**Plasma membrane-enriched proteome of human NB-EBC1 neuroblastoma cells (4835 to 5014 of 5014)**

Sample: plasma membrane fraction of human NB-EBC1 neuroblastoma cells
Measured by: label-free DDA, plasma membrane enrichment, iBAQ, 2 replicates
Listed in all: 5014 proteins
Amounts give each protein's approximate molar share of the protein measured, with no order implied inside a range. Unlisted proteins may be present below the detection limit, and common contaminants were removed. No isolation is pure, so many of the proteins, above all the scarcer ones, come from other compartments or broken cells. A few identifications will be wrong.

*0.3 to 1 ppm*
Symbol	Description	Usual location
ABCA1	Phospholipid-transporting ATPase ABCA1	cell membrane and endosome
ACADVL	Very long-chain specific acyl-CoA dehydrogenase, mitochondrial	mitochondrion
ADNP	Activity-dependent neuroprotector homeobox protein	nucleus and chromosome
AFG2A	ATPase family gene 2 protein homolog A	cytoplasm and mitochondrion
AHCTF1	Protein ELYS	cytoplasm and nucleus
APC	Adenomatous polyposis coli protein	cell junction and adherens junction
ARAP3	Arf-GAP with Rho-GAP domain, ANK repeat and PH domain-containing protein 3	cytoplasm and cytoskeleton
ARFGEF3	Brefeldin A-inhibited guanine nucleotide-exchange protein 3	cytoplasm and cytoplasmic vesicle
ARHGAP21	Rho GTPase-activating protein 21	Golgi and cell junction
ARHGAP29	Rho GTPase-activating protein 29	
ARHGEF17	Rho guanine nucleotide exchange factor 17	
ARID2	AT-rich interactive domain-containing protein 2	nucleus
ASAP2	Arf-GAP with SH3 domain, ANK repeat and PH domain-containing protein 2	cytoplasm and Golgi
ATM	Serine-protein kinase ATM	nucleus and cytoplasmic vesicle
BLTP1	Bridge-like lipid transfer protein family member 1	cell membrane and endoplasmic reticulum
BMPR2	Bone morphogenetic protein receptor type-2	cell membrane
CACNA1H	Voltage-dependent T-type calcium channel subunit alpha-1H	cell membrane
CAMSAP1	Calmodulin-regulated spectrin-associated protein 1	cytoplasm and cytoskeleton
CDAN1	Codanin-1	cytoplasm and nucleus
CEP72	Centrosomal protein of 72 kDa	cytoplasm and cytoskeleton
CEP85	Centrosomal protein of 85 kDa	cytoplasm and cytoskeleton
CHAF1B	Chromatin assembly factor 1 subunit B	nucleus and cytoplasm
CHM	Rab proteins geranylgeranyltransferase component A 1	cytoplasm and cytosol
CHUK	Inhibitor of nuclear factor kappa-B kinase subunit alpha	cytoplasm and nucleus
CLASP2	CLIP-associating protein 2	cytoplasm and cytoskeleton
COQ9	Ubiquinone biosynthesis protein COQ9, mitochondrial	mitochondrion
CREBBP	CREB-binding protein	cytoplasm and nucleus
CUL7	Cullin-7	cytoplasm and cytoskeleton
DAPK1	Death-associated protein kinase 1	cytoplasm and cytoskeleton
DCAF1	DDB1- and CUL4-associated factor 1	cytoplasm and nucleus
DCHS1	Protocadherin-16	cell membrane
DEF8	Differentially expressed in FDCP 8 homolog	
DEPDC1B	DEP domain-containing protein 1B	
DHTKD1	2-oxoadipate dehydrogenase complex component E1	mitochondrion
DIP2C	Disco-interacting protein 2 homolog C	
DOCK11	Dedicator of cytokinesis protein 11	
DOCK8	Dedicator of cytokinesis protein 8	cytoplasm and cell membrane
DOP1A	Protein DOP1A	Golgi
DOP1B	Protein DOP1B	early endosome membrane and Golgi
DROSHA	Ribonuclease 3	nucleus and nucleolus
DSP	Desmoplakin	cell junction and desmosome
DSTYK	Dual serine/threonine and tyrosine protein kinase	cytoplasm and cell membrane
EHBP1L1	EH domain-binding protein 1-like protein 1	endosome
EIF4G3	Eukaryotic translation initiation factor 4 gamma 3	
ENTPD6	Ectonucleoside triphosphate diphosphohydrolase 6	Golgi and secreted
FAM120A	Constitutive coactivator of PPAR-gamma-like protein 1	cytoplasm and cell membrane
FAM163A	Protein FAM163A	membrane
FN1	Fibronectin	secreted and extracellular space
GAK	Cyclin-G-associated kinase	cytoplasm and perinuclear region
GCC2	GRIP and coiled-coil domain-containing protein 2	cytoplasm and Golgi
GFM2	Ribosome-releasing factor 2, mitochondrial	mitochondrion
GMPPA	Mannose-1-phosphate guanylyltransferase regulatory subunit alpha	cytoplasm
H6PD	GDH/6PGL endoplasmic bifunctional protein	endoplasmic reticulum
HECW2	E3 ubiquitin-protein ligase HECW2	cytoplasm and cytoskeleton
HEG1	Protein HEG homolog 1	cell membrane and cell junction
INPPL1	Phosphatidylinositol 3,4,5-trisphosphate 5-phosphatase 2	cytoplasm and cytosol
INTS6	Integrator complex subunit 6	nucleus and chromosome
IPO8	Importin-8	cytoplasm and nucleus
ITSN1	Intersectin-1	endomembrane system and synapse
ITSN2	Intersectin-2	cytoplasm
JMY	Junction-mediating and -regulatory protein	nucleus and cytoplasmic vesicle
KBTBD6	Kelch repeat and BTB domain-containing protein 6	cytoplasm and nucleus
LIFR	Leukemia inhibitory factor receptor	cell membrane and secreted
LNX2	Ligand of Numb protein X 2	
LRBA	Lipopolysaccharide-responsive and beige-like anchor protein	cell membrane and endoplasmic reticulum
LRRN3	Leucine-rich repeat neuronal protein 3	membrane
MAGI1	Membrane-associated guanylate kinase, WW and PDZ domain-containing protein 1	cell junction and tight junction
MAP3K1	Mitogen-activated protein kinase kinase kinase 1	
MDN1	Midasin	nucleus and nucleolus
MED1	Mediator of RNA polymerase II transcription subunit 1	nucleus
MED12	Mediator of RNA polymerase II transcription subunit 12	nucleus
MED23	Mediator of RNA polymerase II transcription subunit 23	nucleus
MFSD9	Major facilitator superfamily domain-containing protein 9	membrane
MINK1	Misshapen-like kinase 1	cytoplasm and postsynaptic density
MYO9A	Unconventional myosin-IXa	membrane and cytoplasm
N4BP2	NEDD4-binding protein 2	cytoplasm
NAV1	Neuron navigator 1	cytoplasm and cytoskeleton
NBEA	Neurobeachin	cytoplasm and membrane
NELFA	Negative elongation factor A	nucleus
NIPBL	Nipped-B-like protein	nucleus and chromosome
OSBPL3	Oxysterol-binding protein-related protein 3	endoplasmic reticulum and cytoplasm
PARP9	Protein mono-ADP-ribosyltransferase PARP9	cytoplasm and cytosol
PARVA	Alpha-parvin	cell junction and focal adhesion
PCDHB11	Protocadherin beta-11	cell membrane
PCF11	Pre-mRNA cleavage complex 2 protein Pcf11	nucleus
PCNX1	Pecanex-like protein 1	membrane
PDE4DIP	Myomegalin	Golgi and cytoplasm
PHIP	PH-interacting protein	nucleus
PI4KB	Phosphatidylinositol 4-kinase beta	endomembrane system and mitochondrion
PIK3CA	Phosphatidylinositol 4,5-bisphosphate 3-kinase catalytic subunit alpha isoform	
PLXNC1	Plexin-C1	membrane
PNPLA8	Calcium-independent phospholipase A2-gamma	endoplasmic reticulum and mitochondrion
POLRMT	DNA-directed RNA polymerase, mitochondrial	mitochondrion
PPP2R5D	Serine/threonine-protein phosphatase 2A 56 kDa regulatory subunit delta isoform	cytoplasm and nucleus
PRKD2	Serine/threonine-protein kinase D2	cytoplasm and cell membrane
PRRC2A	Protein PRRC2A	cytoplasm and nucleus
PSME4	Proteasome activator complex subunit 4	cytoplasm and cytosol
PTPN13	Tyrosine-protein phosphatase non-receptor type 13	cytoplasm and cytoskeleton
PTPRC	Receptor-type tyrosine-protein phosphatase C	cell membrane and membrane raft
PTPRU	Receptor-type tyrosine-protein phosphatase U	cell junction and cell membrane
PUM1	Pumilio homolog 1	cytoplasm and p-body
RAB3IL1	Guanine nucleotide exchange factor for Rab-3A	
RAI1	Retinoic acid-induced protein 1	cytoplasm and nucleus
RAPGEF1	Rap guanine nucleotide exchange factor 1	early endosome
RBM19	Probable RNA-binding protein 19	nucleus and nucleolus
RNF213	E3 ubiquitin-protein ligase RNF213	cytoplasm and cytosol
RNF214	RING finger protein 214	
RSF1	Remodeling and spacing factor 1	nucleus
RUSC2	AP-4 complex accessory subunit RUSC2	cytoplasm and cytosol
SACS	Sacsin	cytoplasm
SDK2	Protein sidekick-2	cell membrane and synapse
SETDB1	Histone-lysine N-methyltransferase SETDB1	nucleus and cytoplasm
SH3RF1	E3 ubiquitin-protein ligase SH3RF1	cytoplasm and perinuclear region
SIPA1L3	Signal-induced proliferation-associated 1-like protein 3	apical cell membrane
SLC4A10	Sodium-driven chloride bicarbonate exchanger	basolateral cell membrane and apical cell membrane
SLITRK5	SLIT and NTRK-like protein 5	membrane
SMCHD1	Structural maintenance of chromosomes flexible hinge domain-containing protein 1	chromosome
SOS1	Son of sevenless homolog 1	
SPAG5	Sperm-associated antigen 5	cytoplasm and cytoskeleton
SREBF1	Sterol regulatory element-binding protein 1	endoplasmic reticulum and Golgi
STK38L	Serine/threonine-protein kinase 38-like	cytoplasm and cytoskeleton
SUGP1	SURP and G-patch domain-containing protein 1	nucleus
SYT3	Synaptotagmin-3	cell membrane and cytoplasmic vesicle
SZT2	KICSTOR complex protein SZT2	lysosome and peroxisome
TAP2	Antigen peptide transporter 2	endoplasmic reticulum
TBC1D25	TBC1 domain family member 25	cytoplasm and cytoplasmic vesicle
TGFBRAP1	Transforming growth factor-beta receptor-associated protein 1	cytoplasm and early endosome
TMEM185B	Transmembrane protein 185B	membrane
TNIP1	TNFAIP3-interacting protein 1	cytoplasm and nucleus
TOE1	Target of EGR1 protein 1	nucleus and nucleolus
TP53BP1	TP53-binding protein 1	nucleus and chromosome
TRAF7	E3 ubiquitin-protein ligase TRAF7	cytoplasmic vesicle and cytoplasm
TRAPPC8	Trafficking protein particle complex subunit 8	Golgi
TRHDE	Thyrotropin-releasing hormone-degrading ectoenzyme	membrane
TRIM3	Tripartite motif-containing protein 3	cytoplasm and early endosome
TRIM37	E3 ubiquitin-protein ligase TRIM37	chromosome and cytoplasm
TRIOBP	TRIO and F-actin-binding protein	nucleus and cytoplasm
TRMT10C	tRNA methyltransferase 10 homolog C	mitochondrion
TTC28	Tetratricopeptide repeat protein 28	cytoplasm and cytoskeleton
TTN	Titin	cytoplasm and nucleus
UBE3A	Ubiquitin-protein ligase E3A	cytoplasm and nucleus
UBR2	E3 ubiquitin-protein ligase UBR2	nucleus and chromosome
UNC79	Protein unc-79 homolog	cell membrane
UPF2	Regulator of nonsense transcripts 2	cytoplasm and perinuclear region
URB1	Nucleolar pre-ribosomal-associated protein 1	nucleus and nucleolus
VRK3	Serine/threonine-protein kinase VRK3	nucleus and cytoplasm
ZFC3H1	Zinc finger C3H1 domain-containing protein	nucleus
ZFYVE9	Zinc finger FYVE domain-containing protein 9	cytoplasm and early endosome membrane
ZNF185	Zinc finger protein 185	cytoplasm and cytoskeleton

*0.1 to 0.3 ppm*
Gene	Protein	Usual location
ARHGEF12	Rho guanine nucleotide exchange factor 12	cytoplasm and membrane
CDH13	Cadherin-13	cell membrane and cytoplasm
CENPF	Centromere protein F	cytoplasm and perinuclear region
CHAMP1	Chromosome alignment-maintaining phosphoprotein 1	nucleus and chromosome
COPS7A	COP9 signalosome complex subunit 7a	cytoplasm and nucleus
DIDO1	Death-inducer obliterator 1	cytoplasm and nucleus
DMXL2	DmX-like protein 2	cytoplasmic vesicle and secretory vesicle
EBF1	Transcription factor COE1	nucleus
FAM114A1	Protein NOXP20	cytoplasm
FANCD2	Fanconi anemia group D2 protein	nucleus
FHOD3	FH1/FH2 domain-containing protein 3	cytoplasm and cytoskeleton
INTS4	Integrator complex subunit 4	nucleus and cytoplasm
KCNT1	Potassium channel subfamily T member 1	cell membrane
MCM3AP	Germinal-center associated nuclear protein	nucleus and nuclear pore complex
MTCL1	Microtubule cross-linking factor 1	lateral cell membrane and apical cell membrane
NBEAL2	Neurobeachin-like protein 2	endoplasmic reticulum
PLXNB3	Plexin-B3	cell membrane
POLR1A	DNA-directed RNA polymerase I subunit RPA1	nucleus and nucleolus
PPEF1	Serine/threonine-protein phosphatase with EF-hands 1	
RPS6KA1	Ribosomal protein S6 kinase alpha-1	nucleus and cytoplasm
RRN3	RNA polymerase I-specific transcription initiation factor RRN3	nucleus and nucleolus
SASS6	Spindle assembly abnormal protein 6 homolog	cytoplasm and cytoskeleton
SBF2	Myotubularin-related protein 13	cytoplasm and perinuclear region
SMG1	Serine/threonine-protein kinase SMG1	nucleus and cytoplasm
TTF2	Transcription termination factor 2	cytoplasm and nucleus
USP9Y	Ubiquitin carboxyl-terminal hydrolase 9Y	
VWA8	von Willebrand factor A domain-containing protein 8	mitochondrion and peroxisome
ZC3H11A	Zinc finger CCCH domain-containing protein 11A	nucleus

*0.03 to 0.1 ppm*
Gene name	Description	Usual location
DYNC2H1	Cytoplasmic dynein 2 heavy chain 1	cytoplasm and cytoskeleton
DYRK1A	Dual specificity tyrosine-phosphorylation-regulated kinase 1A	nucleus
PRRC2B	Protein PRRC2B	